# Proteome of the jejunum in weaning C57BL/6 mouse pups from vehicle-treated mothers (1 to 259 of 9859)

Jejunum was collected from C57BL/6 mouse pups at weaning (postnatal day 21) after an overnight fast. Their mothers had received only the vehicle (carboxymethylcellulose in water) by daily oral gavage from late pregnancy through lactation. These pups are the control group of a study asking whether maternal docosahexaenoic acid (DHA), an omega-3 fatty acid, affects intestinal development in the young. The whole segment was used, so the intestinal wall's epithelium, connective tissue and muscle layers are all represented.

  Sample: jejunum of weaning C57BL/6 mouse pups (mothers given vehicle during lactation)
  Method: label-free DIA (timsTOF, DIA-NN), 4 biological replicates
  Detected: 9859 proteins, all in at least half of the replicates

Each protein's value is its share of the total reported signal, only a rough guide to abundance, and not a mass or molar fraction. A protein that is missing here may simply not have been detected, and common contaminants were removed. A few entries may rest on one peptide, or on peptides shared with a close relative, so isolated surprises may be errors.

1. Histone H2A.Z (H2az1/H2az2) [P0C0S6] [0.56%]
2. Histone H4 (H4c1) [P62806] [0.53%]
3. Keratin, type II cytoskeletal 8 (Krt8) [P11679] [0.51%]
4. Actin, cytoplasmic 1 (Actb) [P60710] [0.46%]
5. Retinol-binding protein 2 (Rbp2) [Q08652] [0.39%]
6. Ubiquitin-ribosomal protein eS31 fusion protein (Rps27a) [P62983] [0.38%]
7. Actin, gamma-enteric smooth muscle (Actg2) [P63268] [0.38%]
8. Nucleoside diphosphate kinase A (Nme1) [P15532] [0.37%]
9. Myosin-11 (Myh11) [O08638] [0.37%]
10. Keratin, type I cytoskeletal 19 (Krt19) [P19001] [0.36%]
11. Peptidyl-prolyl cis-trans isomerase A (Ppia) [P17742] [0.35%]
12. Desmin (Des) [P31001] [0.32%]
13. Heterogeneous nuclear ribonucleoproteins A2/B1 (Hnrnpa2b1) [O88569] [0.31%]
14. Galectin-2 (Lgals2) [Q9CQW5] [0.31%]
15. Tubulin beta-5 chain (Tubb5) [P99024] [0.3%]
16. Histone H2B type 1-F/J/L (H2bc7/H2bc9/H2bc4) [P10853] [0.29%]
17. Histone H3.1 (H3c1/H3c2) [P68433] [0.29%]
18. Protein disulfide-isomerase A3 (Pdia3) [P27773] [0.29%]
19. Myosin light polypeptide 6 (Myl6) [Q60605] [0.29%]
20. Vimentin (Vim) [P20152] [0.28%]
21. Myosin regulatory light polypeptide 9 (Myl9) [Q9CQ19] [0.27%]
22. Heat shock protein HSP 90-beta (Hsp90ab1) [P11499] [0.27%]
23. Glutathione S-transferase omega-1 (Gsto1) [O09131] [0.27%]
24. ATP synthase F(1) complex catalytic subunit beta, mitochondrial (Atp5f1b) [P56480] [0.27%]
25. L-lactate dehydrogenase A chain (Ldha) [P06151] [0.26%]
26. Tropomyosin alpha-1 chain (Tpm1) [P58771] [0.26%]
27. Fatty acid-binding protein, intestinal (Fabp2) [P55050] [0.26%]
28. Elongation factor 2 (Eef2) [P58252] [0.26%]
29. Heat shock cognate 71 kDa protein (Hspa8) [P63017] [0.26%]
30. Malate dehydrogenase, mitochondrial (Mdh2) [P08249] [0.25%]
31. Small ribosomal subunit protein uS13 (Rps18) [P62270] [0.25%]
32. Protein disulfide-isomerase (P4hb) [P09103] [0.25%]
33. Histone H1.2 (H1-2) [P15864] [0.24%]
34. Small ribosomal subunit protein eS8 (Rps8) [P62242] [0.23%]
35. Elongation factor 1-alpha 1 (Eef1a1) [P10126] [0.23%]
36. Large ribosomal subunit protein uL15 (Rpl27a) [P14115] [0.22%]
37. Peroxiredoxin-1 (Prdx1) [P35700] [0.22%]
38. Calreticulin (Calr) [P14211] [0.22%]
39. Creatine kinase B-type (Ckb) [Q04447] [0.22%]
40. Endoplasmin (Hsp90b1) [P08113] [0.22%]
41. 6-phosphogluconate dehydrogenase, decarboxylating (Pgd) [Q9DCD0] [0.22%]
42. Cofilin-1 (Cfl1) [P18760] [0.22%]
43. Small ribosomal subunit protein uS4 (Rps9) [Q6ZWN5] [0.21%]
44. Small ribosomal subunit protein eS27 (Rps27) [Q6ZWU9] [0.21%]
45. Proteasome activator complex subunit 1 (Psme1) [P97371] [0.21%]
46. Large ribosomal subunit protein eL27 (Rpl27) [P61358] [0.21%]
47. ATP synthase F(1) complex subunit alpha, mitochondrial (Atp5f1a) [Q03265] [0.2%]
48. Microsomal triglyceride transfer protein large subunit (Mttp) [O08601] [0.2%]
49. Malate dehydrogenase, cytoplasmic (Mdh1) [P14152] [0.2%]
50. Myosin-9 (Myh9) [Q8VDD5] [0.2%]
51. Alpha-defensin 23 (Defa23) [Q5G866] [0.2%]
52. Histone H1.5 (H1-5) [P43276] [0.19%]
53. Annexin A6 (Anxa6) [P14824] [0.19%]
54. Small ribosomal subunit protein uS3 (Rps3) [P62908] [0.19%]
55. ADP/ATP translocase 2 (Slc25a5) [P51881] [0.19%]
56. Aldehyde dehydrogenase X, mitochondrial (Aldh1b1) [Q9CZS1] [0.19%]
57. Large ribosomal subunit protein uL2 (Rpl8) [P62918] [0.18%]
58. Filamin-A (Flna) [Q8BTM8] [0.18%]
59. Tubulin alpha-4A chain (Tuba4a) [P68368] [0.18%]
60. Sodium/potassium-transporting ATPase subunit alpha-1 (Atp1a1) [Q8VDN2] [0.18%]
61. Small ribosomal subunit protein eS28 (Rps28) [P62858] [0.18%]
62. Tropomyosin beta chain (Tpm2) [P58774] [0.18%]
63. Annexin A4 (Anxa4) [P97429] [0.18%]
64. Endoplasmic reticulum chaperone BiP (Hspa5) [P20029] [0.18%]
65. Ezrin (Ezr) [P26040] [0.18%]
66. Macrophage migration inhibitory factor (Mif) [P34884] [0.17%]
67. High mobility group protein B1 (Hmgb1) [P63158] [0.17%]
68. Large ribosomal subunit protein uL4 (Rpl4) [Q9D8E6] [0.17%]
69. Anterior gradient protein 2 homolog (Agr2) [O88312] [0.17%]
70. Probable ATP-dependent RNA helicase DDX5 (Ddx5) [Q61656] [0.17%]
71. Alpha-actinin-4 (Actn4) [P57780] [0.17%]
72. Cadherin-17 (Cdh17) [Q9R100] [0.16%]
73. Glucose-6-phosphate isomerase (Gpi) [P06745] [0.16%]
74. 14-3-3 protein zeta/delta (Ywhaz) [P63101] [0.16%]
75. Small ribosomal subunit protein eS4 (Rps4x) [P62702] [0.16%]
76. Large ribosomal subunit protein eL32 (Rpl32) [P62911] [0.16%]
77. Glutathione S-transferase A4 (Gsta4) [P24472] [0.16%]
78. Large ribosomal subunit protein uL24 (Rpl26) [P61255] [0.16%]
79. Trifunctional enzyme subunit beta, mitochondrial (Hadhb) [Q99JY0] [0.16%]
80. Small ribosomal subunit protein uS9 (Rps16) [P14131] [0.16%]
81. Transketolase (Tkt) [P40142] [0.15%]
82. Prelamin-A/C (Lmna) [P48678] [0.15%]
83. Destrin (Dstn) [Q9R0P5] [0.15%]
84. Profilin-1 (Pfn1) [P62962] [0.15%]
85. Fructose-bisphosphate aldolase B (Aldob) [Q91Y97] [0.15%]
86. Glyceraldehyde-3-phosphate dehydrogenase (Gapdhrt) [S4R1W1] [0.15%]
87. Alcohol dehydrogenase 6A (class V) (Adh6a) [E9Q5Z6] [0.15%]
88. Superoxide dismutase [Cu-Zn] (Sod1) [P08228] [0.15%]
89. Tubulin alpha-1C chain (Tuba1c) [P68373] [0.15%]
90. Heterogeneous nuclear ribonucleoprotein A1 (Hnrnpa1) [P49312] [0.15%]
91. ATP synthase F(0) complex subunit e, mitochondrial (Atp5me) [Q06185] [0.15%]
92. Small ribosomal subunit protein eS1 (Rps3a) [P97351] [0.15%]
93. Cytochrome c oxidase subunit 5A, mitochondrial (Cox5a) [P12787] [0.15%]
94. Pyruvate kinase PKM (Pkm) [P52480] [0.14%]
95. Eukaryotic initiation factor 4A-I (Eif4a1) [P60843] [0.14%]
96. Beta-actin-like protein 2 (Actbl2) [Q8BFZ3] [0.14%]
97. Fructose-bisphosphate aldolase A (Aldoa) [P05064] [0.14%]
98. Caspase-3 (Casp3) [P70677] [0.14%]
99. Sodium/potassium-transporting ATPase subunit beta-1 (Atp1b1) [P14094] [0.14%]
100. Peroxiredoxin-5, mitochondrial (Prdx5) [P99029] [0.14%]
101. Large ribosomal subunit protein eL31 (Rpl31) [P62900] [0.14%]
102. Keratin, type I cytoskeletal 20 (Krt20) [Q9D312] [0.14%]
103. 60 kDa heat shock protein, mitochondrial (Hspd1) [P63038] [0.14%]
104. Carbamoyl-phosphate synthase [ammonia], mitochondrial (Cps1) [Q8C196] [0.14%]
105. Large ribosomal subunit protein eL19 (Rpl19) [P84099] [0.14%]
106. Heterogeneous nuclear ribonucleoprotein U (Hnrnpu) [Q8VEK3] [0.14%]
107. Small ribosomal subunit protein uS8 (Rps15a) [P62245] [0.14%]
108. ATP synthase peripheral stalk subunit OSCP, mitochondrial (Atp5po) [Q9DB20] [0.14%]
109. Tropomyosin alpha-3 chain (Tpm3) [P21107] [0.14%]
110. Heterogeneous nuclear ribonucleoprotein A3 (Hnrnpa3) [Q8BG05] [0.14%]
111. Tropomyosin 3, related sequence 7 (Tpm3-rs7) [D3Z2H9] [0.14%]
112. Cytochrome b-c1 complex subunit Rieske, mitochondrial (Uqcrfs1) [Q9CR68] [0.14%]
113. Large ribosomal subunit protein uL14 (Rpl23) [P62830] [0.13%]
114. Large ribosomal subunit protein uL16 (Rpl10) [Q6ZWV3] [0.13%]
115. Triosephosphate isomerase (Tpi1) [P17751] [0.13%]
116. Large ribosomal subunit protein eL13 (Rpl13) [P47963] [0.13%]
117. Large ribosomal subunit protein eL36 (Rpl36) [P47964] [0.13%]
118. Large ribosomal subunit protein uL3 (Rpl3) [P27659] [0.13%]
119. 14-3-3 protein epsilon (Ywhae) [P62259] [0.13%]
120. Transgelin (Tagln) [P37804] [0.13%]
121. Small ribosomal subunit protein RACK1 (Rack1) [P68040] [0.13%]
122. Small ribosomal subunit protein eS21 (Rps21) [Q9CQR2] [0.13%]
123. Fatty acid-binding protein, liver (Fabp1) [P12710] [0.13%]
124. Villin-1 (Vil1) [Q62468] [0.13%]
125. Phosphoglycerate kinase 1 (Pgk1) [P09411] [0.13%]
126. Creatine kinase U-type, mitochondrial (Ckmt1) [P30275] [0.13%]
127. Citrate synthase, mitochondrial (Cs) [Q9CZU6] [0.13%]
128. 10 kDa heat shock protein, mitochondrial (Hspe1) [Q64433] [0.13%]
129. Alpha-enolase (Eno1) [P17182] [0.13%]
130. Calmodulin-1 (Calm1/Calm2/Calm3) [P0DP26] [0.13%]
131. Large ribosomal subunit protein eL14 (Rpl14) [Q9CR57] [0.13%]
132. Large ribosomal subunit protein eL42 (Rpl36a) [P83882] [0.12%]
133. Annexin A2 (Anxa2) [P07356] [0.12%]
134. Small ribosomal subunit protein eS25 (Rps25) [P62852] [0.12%]
135. Serine/arginine-rich splicing factor 3 (Srsf3) [P84104] [0.12%]
136. Ornithine aminotransferase, mitochondrial (Oat) [P29758] [0.12%]
137. Glyoxalase domain-containing protein 5 (Glod5) [Q9D8I3] [0.12%]
138. Transaldolase (Taldo1) [Q93092] [0.12%]
139. Annexin A5 (Anxa5) [P48036] [0.12%]
140. Amino acid transporter heavy chain SLC3A2 (Slc3a2) [P10852] [0.12%]
141. Small ribosomal subunit protein eS7 (Rps7) [P62082] [0.12%]
142. Large ribosomal subunit protein eL15 (Rpl15) [Q9CZM2] [0.12%]
143. 3-ketoacyl-CoA thiolase, mitochondrial (Acaa2) [Q8BWT1] [0.12%]
144. Stress-70 protein, mitochondrial (Hspa9) [P38647] [0.11%]
145. Aconitate hydratase, mitochondrial (Aco2) [Q99KI0] [0.11%]
146. ATP synthase F(0) complex subunit f, mitochondrial (Atp5mf) [P56135] [0.11%]
147. Succinate dehydrogenase [ubiquinone] iron-sulfur subunit, mitochondrial (Sdhb) [Q9CQA3] [0.11%]
148. Lamin-B1 (Lmnb1) [P14733] [0.11%]
149. Large ribosomal subunit protein uL18 (Rpl5) [P47962] [0.11%]
150. Rab GDP dissociation inhibitor beta (Gdi2) [Q61598] [0.11%]
151. GTP-binding nuclear protein Ran (Ran) [P62827] [0.11%]
152. Nucleolin (Ncl) [P09405] [0.11%]
153. Peptidyl-prolyl cis-trans isomerase B (Ppib) [P24369] [0.11%]
154. Na(+)/H(+) exchange regulatory cofactor NHE-RF1 (Nherf1) [P70441] [0.11%]
155. Arginase-2, mitochondrial (Arg2) [O08691] [0.11%]
156. Apolipoprotein A-I (Apoa1) [Q00623] [0.11%]
157. Caspase-7 (Casp7) [P97864] [0.11%]
158. Nucleophosmin (Npm1) [Q61937] [0.11%]
159. Plastin-1 (Pls1) [Q3V0K9] [0.11%]
160. Leukocyte elastase inhibitor A (Serpinb1a) [Q9D154] [0.11%]
161. Clathrin heavy chain 1 (Cltc) [Q68FD5] [0.11%]
162. Prosaposin (Psap) [Q61207] [0.11%]
163. Myosin regulatory light chain 12B (Myl12b) [Q3THE2] [0.11%]
164. Cytosol aminopeptidase (Lap3) [Q9CPY7] [0.11%]
165. Galectin-4 (Lgals4) [Q8K419] [0.11%]
166. Galectin-1 (Lgals1) [P16045] [0.11%]
167. Small ribosomal subunit protein uS12 (Rps23) [P62267] [0.11%]
168. Large ribosomal subunit protein eL18 (Rpl18) [P35980] [0.11%]
169. Carbonyl reductase [NADPH] 1 (Cbr1) [P48758] [0.11%]
170. Heterogeneous nuclear ribonucleoprotein K (Hnrnpk) [P61979] [0.11%]
171. Translationally-controlled tumor protein (Tpt1) [P63028] [0.11%]
172. High mobility group protein B2 (Hmgb2) [P30681] [0.11%]
173. Spliceosome RNA helicase Ddx39b (Ddx39b) [Q9Z1N5] [0.11%]
174. UMP-CMP kinase (Cmpk1) [Q9DBP5] [0.11%]
175. 3'(2'),5'-bisphosphate nucleotidase 1 (Bpnt1) [Q9Z0S1] [0.11%]
176. Aldehyde dehydrogenase, mitochondrial (Aldh2) [P47738] [0.11%]
177. D-beta-hydroxybutyrate dehydrogenase, mitochondrial (Bdh1) [Q80XN0] [0.1%]
178. Adenosylhomocysteinase (Ahcy) [P50247] [0.1%]
179. Cytochrome b-c1 complex subunit 1, mitochondrial (Uqcrc1) [Q9CZ13] [0.1%]
180. Collagen alpha-2(I) chain (Col1a2) [Q01149] [0.1%]
181. Transgelin-2 (Tagln2) [Q9WVA4] [0.1%]
182. Cytochrome c oxidase subunit 2 (Mtco2) [P00405] [0.1%]
183. T-complex protein 1 subunit theta (Cct8) [P42932] [0.1%]
184. Small ribosomal subunit protein uS17 (Rps11) [P62281] [0.1%]
185. WD repeat-containing protein 1 (Wdr1) [O88342] [0.1%]
186. Purine nucleoside phosphorylase (Pnp) [P23492] [0.1%]
187. Transitional endoplasmic reticulum ATPase (Vcp) [Q01853] [0.1%]
188. Large ribosomal subunit protein uL23 (Rpl23a) [P62751] [0.1%]
189. Serine/arginine-rich splicing factor 6 (Srsf6) [Q3TWW8] [0.1%]
190. Rho GDP-dissociation inhibitor 1 (Arhgdia) [Q99PT1] [0.1%]
191. Phosphatidylethanolamine-binding protein 1 (Pebp1) [P70296] [0.1%]
192. Tubulin beta-4A chain (Tubb4a) [Q9D6F9] [0.1%]
193. Small ribosomal subunit protein uS15 (Rps13) [P62301] [0.1%]
194. Mucin-2 (Fcgbp) [E9Q9C6] [0.1%]
195. Leukotriene A-4 hydrolase (Lta4h) [P24527] [0.1%]
196. Neutral alpha-glucosidase AB (Ganab) [Q8BHN3] [0.099%]
197. Large ribosomal subunit protein uL22 (Rpl17) [Q9CPR4] [0.099%]
198. Heterogeneous nuclear ribonucleoprotein D0 (Hnrnpd) [Q60668] [0.097%]
199. Histone H1.0 (H1-0) [P10922] [0.097%]
200. Large ribosomal subunit protein eL28 (Rpl28) [P41105] [0.097%]
201. Small ribosomal subunit protein eS19 (Rps19) [Q9CZX8] [0.096%]
202. Leucine-rich repeat-containing protein 59 (Lrrc59) [Q922Q8] [0.096%]
203. UDP-glucuronosyltransferase 1A7 (Ugt1a7) [Q6ZQM8] [0.095%]
204. Aldo-keto reductase family 1 member A1 (Akr1a1) [Q9JII6] [0.095%]
205. Glutathione S-transferase A1 (Gsta1) [P13745] [0.095%]
206. Hydroxyacyl-coenzyme A dehydrogenase, mitochondrial (Hadh) [Q61425] [0.094%]
207. Aldo-keto reductase family 1 member C13 (Akr1c13) [Q8VC28] [0.093%]
208. Apoptosis-associated speck-like protein containing a CARD (Pycard) [Q9EPB4] [0.093%]
209. Eukaryotic translation initiation factor 5A-1 (Eif5a) [P63242] [0.093%]
210. Heat shock protein HSP 90-alpha (Hsp90aa1) [P07901] [0.093%]
211. Isocitrate dehydrogenase [NAD] subunit alpha, mitochondrial (Idh3a) [Q9D6R2] [0.092%]
212. Cytochrome c oxidase subunit 5B, mitochondrial (Cox5b) [P19536] [0.092%]
213. Alpha-1-antitrypsin 1-4 (Serpina1d) [Q00897] [0.092%]
214. Peroxiredoxin-2 (Prdx2) [Q61171] [0.092%]
215. Actin-related protein 2/3 complex subunit 4 (Arpc4) [P59999] [0.091%]
216. Serpin B6 (Serpinb6) [Q60854] [0.091%]
217. T-complex protein 1 subunit gamma (Cct3) [P80318] [0.091%]
218. Aspartate aminotransferase, mitochondrial (Got2) [P05202] [0.091%]
219. Cytochrome c oxidase subunit 4 isoform 1, mitochondrial (Cox4i1) [P19783] [0.09%]
220. 4-trimethylaminobutyraldehyde dehydrogenase (Aldh9a1) [Q9JLJ2] [0.09%]
221. T-complex protein 1 subunit zeta (Cct6a) [P80317] [0.09%]
222. Thioredoxin domain-containing protein 17 (Txndc17) [Q9CQM5] [0.089%]
223. Inorganic pyrophosphatase (Ppa1) [Q9D819] [0.089%]
224. Small ribosomal subunit protein uS7 (Rps5) [P97461] [0.089%]
225. Large ribosomal subunit protein uL11 (Rpl12) [P35979] [0.088%]
226. Histone H1.4 (H1-4) [P43274] [0.088%]
227. Ubiquitin-like FUBI-ribosomal protein eS30 fusion protein (Fau) [P62862] [0.088%]
228. ATP synthase peripheral stalk subunit d, mitochondrial (Atp5pd) [Q9DCX2] [0.087%]
229. Stress-induced-phosphoprotein 1 (Stip1) [Q60864] [0.087%]
230. Cytochrome c oxidase subunit NDUFA4 (Ndufa4) [Q62425] [0.086%]
231. ADP-ribosylation factor 2 (Arf2) [Q8BSL7] [0.086%]
232. Myosin-14 (Myh14) [Q6URW6] [0.086%]
233. Thioredoxin (Txn) [P10639] [0.086%]
234. Heterogeneous nuclear ribonucleoproteins C1/C2 (Hnrnpc) [Q9Z204] [0.086%]
235. GDP-mannose 4,6 dehydratase (Gmds) [Q8K0C9] [0.086%]
236. Long-chain-fatty-acid--CoA ligase 5 (Acsl5) [Q8JZR0] [0.086%]
237. 2-oxoglutarate dehydrogenase complex component E1 (Ogdh) [Q60597] [0.085%]
238. Acidic leucine-rich nuclear phosphoprotein 32 family member A (Anp32a) [O35381] [0.084%]
239. Pyrethroid hydrolase Ces2e (Ces2e) [Q8BK48] [0.083%]
240. Polyadenylate-binding protein 1 (Pabpc1) [P29341] [0.083%]
241. Alpha-defensin 20 (Defa20) [Q45VN2] [0.083%]
242. Large ribosomal subunit protein eL8 (Rpl7a) [P12970] [0.083%]
243. Small ribosomal subunit protein uS10 (Rps20) [P60867] [0.083%]
244. Small nuclear ribonucleoprotein Sm D2 (Snrpd2) [P62317] [0.082%]
245. Small ribosomal subunit protein uS19 (Rps15) [P62843] [0.082%]
246. Dolichyl-diphosphooligosaccharide--protein glycosyltransferase subunit 1 (Rpn1) [Q91YQ5] [0.081%]
247. Small ribosomal subunit protein eS12 (Rps12) [P63323] [0.081%]
248. Large ribosomal subunit protein eL6 (Rpl6) [P47911] [0.081%]
249. PDZ and LIM domain protein 1 (Pdlim1) [O70400] [0.081%]
250. ADP/ATP translocase 1 (Slc25a4) [P48962] [0.081%]
251. Transforming protein RhoA (Rhoa) [Q9QUI0] [0.081%]
252. Peroxiredoxin-6 (Prdx6) [O08709] [0.08%]
253. Large ribosomal subunit protein eL22 (Rpl22) [P67984] [0.08%]
254. Isocitrate dehydrogenase [NADP], mitochondrial (Idh2) [P54071] [0.08%]
255. Prohibitin-2 (Phb2) [O35129] [0.08%]
256. Acetyl-CoA acetyltransferase, mitochondrial (Acat1) [Q8QZT1] [0.079%]
257. Large ribosomal subunit protein uL30 (Rpl7) [P14148] [0.079%]
258. Actin-related protein 2/3 complex subunit 3 (Arpc3) [Q9JM76] [0.079%]
259. ATP synthase peripheral stalk subunit b, mitochondrial (Atp5pb) [Q9CQQ7] [0.078%]

Enterocyte proteins tied to dietary lipid and vitamin A uptake rank high, including retinol-binding protein 2, intestinal fatty acid-binding protein (Fabp2) and microsomal triglyceride transfer protein, alongside galectin-2 and the epithelial keratins 8 and 19. Smooth muscle proteins such as enteric gamma-actin, myosin-11, desmin and regulatory light chain 9 come from the muscular wall.